CHLRE_14g630847v5, Uncharacterized protein in Chlamydomonas reinhardtii

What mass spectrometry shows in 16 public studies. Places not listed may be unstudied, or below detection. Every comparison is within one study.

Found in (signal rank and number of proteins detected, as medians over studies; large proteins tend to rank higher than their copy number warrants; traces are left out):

- cultured cells	#200 of 2600 (12 studies, middle half 160 to 220)

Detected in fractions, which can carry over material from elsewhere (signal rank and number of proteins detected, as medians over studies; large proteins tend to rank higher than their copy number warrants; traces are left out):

- cultured cells, membranes	#84 of 1800 (1 study)
- cultured cells, thylakoids	#200 of 2200 (1 study)
- cultured cells, thylakoid membranes	#370 of 1300 (1 study)

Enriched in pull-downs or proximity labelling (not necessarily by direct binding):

- uL5c-HA pull-down vs untagged control, both at 25 °C, in anti-HA pull-downs of plastid ribosomes (uL5c-HA) from Chlamydomonas reinhardtii CC-1690 cells vs anti-HA pull-downs from Chlamydomonas reinhardtii CC-1690 cells without HA-tagged protein: 7.8× (n=3)
- uL5c-HA pull-down vs untagged control, both after 15 min at 40 °C, in anti-HA pull-downs of plastid ribosomes (uL5c-HA) from Chlamydomonas reinhardtii CC-1690 cells vs anti-HA pull-downs from Chlamydomonas reinhardtii CC-1690 cells without HA-tagged protein: 7.1× (n=3)
- uL5c-HA pull-down vs untagged control, both after 180 min at 40 °C, in anti-HA pull-downs of plastid ribosomes (uL5c-HA) from Chlamydomonas reinhardtii CC-1690 cells vs anti-HA pull-downs from Chlamydomonas reinhardtii CC-1690 cells without HA-tagged protein: 38× (n=3)